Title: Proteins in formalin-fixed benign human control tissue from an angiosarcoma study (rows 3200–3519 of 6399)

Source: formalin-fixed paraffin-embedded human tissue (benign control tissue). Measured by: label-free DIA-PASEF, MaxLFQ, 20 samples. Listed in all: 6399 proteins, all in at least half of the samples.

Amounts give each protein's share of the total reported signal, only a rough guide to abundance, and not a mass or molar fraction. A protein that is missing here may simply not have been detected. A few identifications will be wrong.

rank,symbol,description,share (ppm)
3200,PYCR1,"Pyrroline-5-carboxylate reductase 1, mitochondrial",37
3201,MTM1,Myotubularin,37
3202,PRPS2,Ribose-phosphate pyrophosphokinase 2,37
3203,PRUNE2,Protein prune homolog 2,37
3204,RALGAPA2,Ral GTPase-activating protein subunit alpha-2,37
3205,RIGI,Antiviral innate immune response receptor RIG-I,37
3206,SMG9,Nonsense-mediated mRNA decay factor SMG9,37
3207,CSTF3,Cleavage stimulation factor subunit 3,37
3208,CAPN7,Calpain-7,37
3209,TRIM22,E3 ubiquitin-protein ligase TRIM22,37
3210,MFAP1,Microfibrillar-associated protein 1,37
3211,DHRS7B,Dehydrogenase/reductase SDR family member 7B,37
3212,GOPC,Golgi-associated PDZ and coiled-coil motif-containing protein,37
3213,ZC3HC1,Zinc finger C3HC-type protein 1,37
3214,CYP2U1,Cytochrome P450 2U1,37
3215,KIF13B,Kinesin-like protein KIF13B,37
3216,KRT77,"Keratin, type II cytoskeletal 1b",37
3217,HECTD1,E3 ubiquitin-protein ligase HECTD1,37
3218,CD302,CD302 antigen,37
3219,TP53I11,Tumor protein p53-inducible protein 11,37
3220,VPS13A,Intermembrane lipid transfer protein VPS13A,37
3221,PRPSAP1,Phosphoribosyl pyrophosphate synthase-associated protein 1,37
3222,PI4KA,Phosphatidylinositol 4-kinase alpha,37
3223,PLEKHF1,Pleckstrin homology domain-containing family F member 1,37
3224,CAV2,Caveolin-2,37
3225,WLS,Protein wntless homolog,37
3226,ADNP,Activity-dependent neuroprotector homeobox protein,37
3227,PLCB3,"1-phosphatidylinositol 4,5-bisphosphate phosphodiesterase beta-3",37
3228,KIF3B,Kinesin-like protein KIF3B,37
3229,TRAPPC8,Trafficking protein particle complex subunit 8,36
3230,SLC2A10,"Solute carrier family 2, facilitated glucose transporter member 10",36
3231,GPAA1,GPI-anchor transamidase component GPAA1,36
3232,MAP7D1,MAP7 domain-containing protein 1,36
3233,SFRP4,Secreted frizzled-related protein 4,36
3234,MRPL22,Large ribosomal subunit protein uL22m,36
3235,CD58,Lymphocyte function-associated antigen 3,36
3236,DOCK2,Dedicator of cytokinesis protein 2,36
3237,VPS51,Vacuolar protein sorting-associated protein 51 homolog,36
3238,DDX3Y,ATP-dependent RNA helicase DDX3Y,36
3239,EPM2AIP1,EPM2A-interacting protein 1,36
3240,GOLM2,Protein GOLM2,36
3241,TBC1D2B,TBC1 domain family member 2B,36
3242,SLC12A4,Solute carrier family 12 member 4,36
3243,LAS1L,Ribosomal biogenesis protein LAS1L,36
3244,TNS2,Tensin-2,36
3245,RFC4,Replication factor C subunit 4,36
3246,HAAO,"3-hydroxyanthranilate 3,4-dioxygenase",36
3247,RGS19,Regulator of G-protein signaling 19,36
3248,NPC1,NPC intracellular cholesterol transporter 1,36
3249,DPM3,Dolichol-phosphate mannosyltransferase subunit 3,36
3250,NFS1,Cysteine desulfurase,36
3251,IMP3,U3 small nucleolar ribonucleoprotein protein IMP3,36
3252,CROCC,Rootletin,36
3253,ATOX1,Copper transport protein ATOX1,36
3254,STUB1,E3 ubiquitin-protein ligase CHIP,36
3255,QPCT,Glutaminyl-peptide cyclotransferase,36
3256,SLC35F6,Solute carrier family 35 member F6,36
3257,NUP50,Nuclear pore complex protein Nup50,36
3258,ATP5PF,"ATP synthase peripheral stalk subunit F6, mitochondrial",36
3259,MRPS35,Small ribosomal subunit protein mS35,36
3260,TMED3,Transmembrane emp24 domain-containing protein 3,36
3261,PDE6D,"Retinal rod rhodopsin-sensitive cGMP 3',5'-cyclic phosphodiesterase subunit delta",36
3262,UFSP2,Ufm1-specific protease 2,36
3263,MTOR,Serine/threonine-protein kinase mTOR,36
3264,HGSNAT,Heparan-alpha-glucosaminide N-acetyltransferase,36
3265,PHLDB1,Pleckstrin homology-like domain family B member 1,36
3266,HMCN1,Hemicentin-1,36
3267,GOLGB1,Golgin subfamily B member 1,36
3268,ABCA8,ABC-type organic anion transporter ABCA8,36
3269,NCK2,Cytoplasmic protein NCK2,36
3270,MPG,DNA-3-methyladenine glycosylase,36
3271,CD151,CD151 antigen,36
3272,PWP2,Periodic tryptophan protein 2 homolog,36
3273,OSBPL9,Oxysterol-binding protein-related protein 9,36
3274,PPM1B,Protein phosphatase 1B,36
3275,ZNF787,Zinc finger protein 787,36
3276,PI4K2A,Phosphatidylinositol 4-kinase type 2-alpha,36
3277,VEZF1,Vascular endothelial zinc finger 1,36
3278,CD82,CD82 antigen,36
3279,MGST1,Microsomal glutathione S-transferase 1,36
3280,TRAPPC12,Trafficking protein particle complex subunit 12,36
3281,HMGN5,High mobility group nucleosome-binding domain-containing protein 5,36
3282,LUZP1,Leucine zipper protein 1,36
3283,AFDN,Afadin,36
3284,TLE3,Transducin-like enhancer protein 3,36
3285,RAB6D/RAB6C,Ras-related protein Rab-6D,36
3286,EMC4,ER membrane protein complex subunit 4,36
3287,NUMB,Protein numb homolog,36
3288,BCS1L,Mitochondrial chaperone BCS1,36
3289,SPRYD4,SPRY domain-containing protein 4,36
3290,CGGBP1,CGG triplet repeat-binding protein 1,36
3291,PRPF38A,Pre-mRNA-splicing factor 38A,35
3292,UBAP2L,Ubiquitin-associated protein 2-like,35
3293,DENND10,DENN domain-containing protein 10,35
3294,POLDIP2,Polymerase delta-interacting protein 2,35
3295,PPP3CB,Serine/threonine-protein phosphatase 2B catalytic subunit beta isoform,35
3296,FNTB,Protein farnesyltransferase subunit beta,35
3297,BABAM1,BRISC and BRCA1-A complex member 1,35
3298,CSNK2B,Casein kinase II subunit beta,35
3299,VRK1,Serine/threonine-protein kinase VRK1,35
3300,FIS1,Mitochondrial fission 1 protein,35
3301,GABPA,GA-binding protein alpha chain,35
3302,HSD17B8,(3R)-3-hydroxyacyl-CoA dehydrogenase,35
3303,WASHC4,WASH complex subunit 4,35
3304,IRGQ,Immunity-related GTPase family Q protein,35
3305,NAGLU,Alpha-N-acetylglucosaminidase,35
3306,SETD3,Actin-histidine N-methyltransferase,35
3307,CYBA,Cytochrome b-245 light chain,35
3308,LIMS3/LIMS4,LIM and senescent cell antigen-like-containing domain protein 3,35
3309,VASN,Vasorin,35
3310,ALDH5A1,"Succinate-semialdehyde dehydrogenase, mitochondrial",35
3311,NUB1,NEDD8 ultimate buster 1,35
3312,BCL7C,B-cell CLL/lymphoma 7 protein family member C,35
3313,PPP1R12B,Protein phosphatase 1 regulatory subunit 12B,35
3314,PSEN1,Presenilin-1,35
3315,TMBIM6,Bax inhibitor 1,35
3316,MRPS10,Small ribosomal subunit protein uS10m,35
3317,ARAF,Serine/threonine-protein kinase A-Raf,35
3318,ATP13A1,Endoplasmic reticulum transmembrane helix translocase,35
3319,CCDC43,Coiled-coil domain-containing protein 43,35
3320,DHX30,ATP-dependent RNA helicase DHX30,35
3321,P3H4,Endoplasmic reticulum protein SC65,35
3322,CRLF3,Cytokine receptor-like factor 3,35
3323,IMPDH1,Inosine-5'-monophosphate dehydrogenase 1,35
3324,IMP4,U3 small nucleolar ribonucleoprotein protein IMP4,35
3325,VPS53,Vacuolar protein sorting-associated protein 53 homolog,35
3326,DCTN6,Dynactin subunit 6,35
3327,ATM,Serine-protein kinase ATM,35
3328,HSF1,Heat shock factor protein 1,35
3329,DCAF7,DDB1- and CUL4-associated factor 7,35
3330,DBR1,Lariat debranching enzyme,35
3331,ARR3,Arrestin-C,35
3332,ILVBL,2-hydroxyacyl-CoA lyase 2,35
3333,CTTNBP2NL,CTTNBP2 N-terminal-like protein,35
3334,WIPF1,WAS/WASL-interacting protein family member 1,35
3335,TUBB1,Tubulin beta-1 chain,35
3336,PIGS,GPI-anchor transamidase component PIGS,35
3337,PARP4,Protein mono-ADP-ribosyltransferase PARP4,35
3338,MAPK9,Mitogen-activated protein kinase 9,35
3339,NF2,Merlin,34
3340,SDR39U1,Epimerase family protein SDR39U1,34
3341,STRN3,Striatin-3,34
3342,MRPL39,Large ribosomal subunit protein mL39,34
3343,MTMR1,Phosphatidylinositol-3-phosphate phosphatase MTMR1,34
3344,EPHX2,Bifunctional epoxide hydrolase 2,34
3345,WDR48,WD repeat-containing protein 48,34
3346,EPDR1,Mammalian ependymin-related protein 1,34
3347,MX1,Interferon-induced GTP-binding protein Mx1,34
3348,MTIF2,"Translation initiation factor IF-2, mitochondrial",34
3349,BRI3BP,BRI3-binding protein,34
3350,MRPS24,Small ribosomal subunit protein uS3m,34
3351,EPN1,Epsin-1,34
3352,TOR1B,Torsin-1B,34
3353,PRKACB,cAMP-dependent protein kinase catalytic subunit beta,34
3354,NTPCR,Cancer-related nucleoside-triphosphatase,34
3355,HDAC6,Protein deacetylase HDAC6,34
3356,C11orf96,Uncharacterized protein C11orf96,34
3357,TRMT10C,tRNA methyltransferase 10 homolog C,34
3358,INPP1,Inositol polyphosphate 1-phosphatase,34
3359,TERF2IP,Telomeric repeat-binding factor 2-interacting protein 1,34
3360,FETUB,Fetuin-B,34
3361,ADO,2-aminoethanethiol dioxygenase,34
3362,LZTFL1,Leucine zipper transcription factor-like protein 1,34
3363,WDR70,WD repeat-containing protein 70,34
3364,TBL3,Transducin beta-like protein 3,34
3365,OSBPL1A,Oxysterol-binding protein-related protein 1,34
3366,BCKDK,Branched-chain alpha-ketoacid dehydrogenase kinase,34
3367,TMTC3,Protein O-mannosyl-transferase TMTC3,34
3368,MFSD1,Lysosomal dipeptide transporter MFSD1,34
3369,RNF20,E3 ubiquitin-protein ligase BRE1A,34
3370,SMARCA4,SWI/SNF-related matrix-associated actin-dependent regulator of chromatin subfamily A member 4,34
3371,HPGDS,Hematopoietic prostaglandin D synthase,34
3372,ARFGAP1,ADP-ribosylation factor GTPase-activating protein 1,34
3373,SEC23B,Protein transport protein Sec23B,34
3374,MAFG,Transcription factor MafG,34
3375,PPP1R21,Protein phosphatase 1 regulatory subunit 21,34
3376,NDUFAF7,"Protein arginine methyltransferase NDUFAF7, mitochondrial",34
3377,CHERP,Calcium homeostasis endoplasmic reticulum protein,34
3378,FAM50A,Protein FAM50A,34
3379,SIN3A,Paired amphipathic helix protein Sin3a,34
3380,PPIE,Peptidyl-prolyl cis-trans isomerase E,34
3381,FAF1,FAS-associated factor 1,34
3382,SERPINB3,Serpin B3,34
3383,SLC35B2,Adenosine 3'-phospho 5'-phosphosulfate transporter 1,34
3384,NCOR1,Nuclear receptor corepressor 1,34
3385,OTULINL,Inactive ubiquitin thioesterase OTULINL,34
3386,NT5DC2,5'-nucleotidase domain-containing protein 2,34
3387,ASCC1,Activating signal cointegrator 1 complex subunit 1,34
3388,PPAT,Amidophosphoribosyltransferase,34
3389,HLA-DPB1,"HLA class II histocompatibility antigen, DP beta 1 chain",34
3390,PIN4,Peptidyl-prolyl cis-trans isomerase NIMA-interacting 4,34
3391,YIPF5,Protein YIPF5,34
3392,HBS1L,HBS1-like protein,34
3393,CAB39L,Calcium-binding protein 39-like,34
3394,PUS7,Pseudouridylate synthase 7 homolog,34
3395,PPP4R1,Serine/threonine-protein phosphatase 4 regulatory subunit 1,34
3396,ALG1,Chitobiosyldiphosphodolichol beta-mannosyltransferase,33
3397,SNF8,Vacuolar-sorting protein SNF8,33
3398,SARS2,"Serine--tRNA ligase, mitochondrial",33
3399,RRAS2,Ras-related protein R-Ras2,33
3400,ASAP1,"Arf-GAP with SH3 domain, ANK repeat and PH domain-containing protein 1",33
3401,CFHR5,Complement factor H-related protein 5,33
3402,TFIP11,Tuftelin-interacting protein 11,33
3403,ERI3,ERI1 exoribonuclease 3,33
3404,RALBP1,RalA-binding protein 1,33
3405,RPS6KA4,Ribosomal protein S6 kinase alpha-4,33
3406,SHOC2,Leucine-rich repeat protein SHOC-2,33
3407,ANAPC4,Anaphase-promoting complex subunit 4,33
3408,RAB3GAP1,Rab3 GTPase-activating protein catalytic subunit,33
3409,GSDME,Gasdermin-E,33
3410,COMMD5,COMM domain-containing protein 5,33
3411,TMX2,Thioredoxin-related transmembrane protein 2,33
3412,ENSA,Alpha-endosulfine,33
3413,RFT1,Man(5)GlcNAc(2)-PP-dolichol translocation protein RFT1,33
3414,LSG1,Large subunit GTPase 1 homolog,33
3415,MRPS26,Small ribosomal subunit protein mS26,33
3416,EIF3K,Eukaryotic translation initiation factor 3 subunit K,33
3417,NDRG3,Protein NDRG3,33
3418,RABEP2,Rab GTPase-binding effector protein 2,33
3419,CHKB,Choline/ethanolamine kinase,33
3420,UBE3A,Ubiquitin-protein ligase E3A,33
3421,FAM114A2,Protein FAM114A2,33
3422,ASH2L,Set1/Ash2 histone methyltransferase complex subunit ASH2,33
3423,MCM5,DNA replication licensing factor MCM5,33
3424,BYSL,Bystin,33
3425,JAK1,Tyrosine-protein kinase JAK1,33
3426,STK10,Serine/threonine-protein kinase 10,33
3427,GTPBP1,GTP-binding protein 1,33
3428,STAM2,Signal transducing adapter molecule 2,33
3429,S100A12,Protein S100-A12,33
3430,DOCK11,Dedicator of cytokinesis protein 11,33
3431,SMARCD2,SWI/SNF-related matrix-associated actin-dependent regulator of chromatin subfamily D member 2,33
3432,CNOT2,CCR4-NOT transcription complex subunit 2,33
3433,RABEP1,Rab GTPase-binding effector protein 1,33
3434,CXorf38,Uncharacterized protein CXorf38,33
3435,CMTR1,Cap-specific mRNA (nucleoside-2'-O-)-methyltransferase 1,33
3436,SCRIB,Protein scribble homolog,33
3437,RALGAPB,Ral GTPase-activating protein subunit beta,33
3438,RBM15,RNA-binding protein 15,33
3439,FBXO7,F-box only protein 7,33
3440,RASIP1,Ras-interacting protein 1,33
3441,NRDC,Nardilysin,33
3442,ITSN2,Intersectin-2,33
3443,NEU1,Sialidase-1,33
3444,PANK4,4'-phosphopantetheine phosphatase,33
3445,TTC38,Tetratricopeptide repeat protein 38,33
3446,PTGES2,Prostaglandin E synthase 2,33
3447,ENG,Endoglin,33
3448,TMEM70,"Transmembrane protein 70, mitochondrial",33
3449,CCDC90B,"Coiled-coil domain-containing protein 90B, mitochondrial",33
3450,DDX47,Probable ATP-dependent RNA helicase DDX47,33
3451,RBP1,Retinol-binding protein 1,33
3452,MCM7,DNA replication licensing factor MCM7,33
3453,CD99L2,CD99 antigen-like protein 2,33
3454,SUPV3L1,"ATP-dependent RNA helicase SUPV3L1, mitochondrial",33
3455,TPMT,Thiopurine S-methyltransferase,33
3456,NDUFS6,"NADH dehydrogenase [ubiquinone] iron-sulfur protein 6, mitochondrial",33
3457,RRP1,Ribosomal RNA processing protein 1 homolog A,33
3458,FRZB,Secreted frizzled-related protein 3,33
3459,OGT,UDP-N-acetylglucosamine--peptide N-acetylglucosaminyltransferase 110 kDa subunit,33
3460,MRPS31,Small ribosomal subunit protein mS31,33
3461,NRBP1,Nuclear receptor-binding protein,32
3462,HOOK3,Protein Hook homolog 3,32
3463,ATXN3,Ataxin-3,32
3464,NDUFA4L2,NADH dehydrogenase [ubiquinone] 1 alpha subcomplex subunit 4-like 2,32
3465,UBE4A,Ubiquitin conjugation factor E4 A,32
3466,NCF1,Neutrophil cytosol factor 1,32
3467,GOLGA2,Golgin subfamily A member 2,32
3468,DCUN1D1,DCN1-like protein 1,32
3469,FHOD1,FH1/FH2 domain-containing protein 1,32
3470,DRAP1,Dr1-associated corepressor,32
3471,TRIP11,Thyroid receptor-interacting protein 11,32
3472,RTF1,RNA polymerase-associated protein RTF1 homolog,32
3473,ME3,"NADP-dependent malic enzyme, mitochondrial",32
3474,SUPT6H,Transcription elongation factor SPT6,32
3475,LLGL1,Lethal(2) giant larvae protein homolog 1,32
3476,ANTXR1,Anthrax toxin receptor 1,32
3477,PTPRA,Receptor-type tyrosine-protein phosphatase alpha,32
3478,SNTB1,Beta-1-syntrophin,32
3479,ITPR3,"Inositol 1,4,5-trisphosphate-gated calcium channel ITPR3",32
3480,SEC11C,Signal peptidase complex catalytic subunit SEC11C,32
3481,NOL7,U3 small nucleolar RNA-associated protein NOL7,32
3482,LRRC8C,Volume-regulated anion channel subunit LRRC8C,32
3483,FMR1,Fragile X messenger ribonucleoprotein 1,32
3484,IGKV1-17,Immunoglobulin kappa variable 1-17,32
3485,DIP2B,Disco-interacting protein 2 homolog B,32
3486,ALDH1A3,Retinaldehyde dehydrogenase 3,32
3487,GTPBP4,GTP-binding protein 4,32
3488,PALMD,Palmdelphin,32
3489,CDH11,Cadherin-11,32
3490,CDS2,Phosphatidate cytidylyltransferase 2,32
3491,MTMR9,Myotubularin-related protein 9,32
3492,XPO4,Exportin-4,32
3493,BDH1,"D-beta-hydroxybutyrate dehydrogenase, mitochondrial",32
3494,BCR,Breakpoint cluster region protein,32
3495,CHAMP1,Chromosome alignment-maintaining phosphoprotein 1,32
3496,ESAM,Endothelial cell-selective adhesion molecule,32
3497,MINPP1,Multiple inositol polyphosphate phosphatase 1,32
3498,EMC8,ER membrane protein complex subunit 8,32
3499,LUC7L3,Luc7-like protein 3,32
3500,NBN,Nibrin,32
3501,TANC1,Protein TANC1,32
3502,IFT25,Intraflagellar transport protein 25 homolog,32
3503,CTPS2,CTP synthase 2,32
3504,USP10,Ubiquitin carboxyl-terminal hydrolase 10,32
3505,GIMAP5,GTPase IMAP family member 5,32
3506,FLAD1,FAD synthase,32
3507,EXOSC8,Exosome complex component RRP43,32
3508,NRF1,Nuclear respiratory factor 1,32
3509,IFI30,Gamma-interferon-inducible lysosomal thiol reductase,32
3510,MRPS7,Small ribosomal subunit protein uS7m,32
3511,BCAR1,Breast cancer anti-estrogen resistance protein 1,32
3512,ACAN,Aggrecan core protein,32
3513,FYCO1,FYVE and coiled-coil domain-containing protein 1,32
3514,MAP2,Microtubule-associated protein 2,32
3515,NUP188,Nucleoporin NUP188,32
3516,SLTM,SAFB-like transcription modulator,32
3517,IL6ST,Interleukin-6 receptor subunit beta,32
3518,DDX56,Probable ATP-dependent RNA helicase DDX56,32
3519,ARL5A,ADP-ribosylation factor-like protein 5A,32